== OXR1 (Oxidation resistance protein 1) in Sus scrofa ==

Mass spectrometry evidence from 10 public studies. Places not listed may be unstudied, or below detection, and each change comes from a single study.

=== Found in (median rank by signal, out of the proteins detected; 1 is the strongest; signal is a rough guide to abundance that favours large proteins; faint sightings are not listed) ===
cerebral cortex; #390 of 4600 (1 study)
caudate nucleus; #650 of 5100 (1 study)
granulosa cells; #1300 of 4300 (1 study)
pituitary gland; #2000 of 6400 (1 study)
skeletal muscle; #1800 of 3000 (1 study)
right ventricle; #2500 of 5000 (1 study)
left atrium; #2600 of 5200 (1 study)
left ventricle; #2600 of 5000 (1 study)
right atrium; #2800 of 5200 (1 study)
pancreas; #3500 of 6500 (2 studies, 3300 to 3700)
anterior pituitary cells; #3900 of 6400 (1 study)
pancreatic ductal organoids; #4900 of 8300 (1 study)

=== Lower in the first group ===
360 days vs 60 days of age, in backfat of Ningxiang barrow pigs: 1.7-fold (n=3)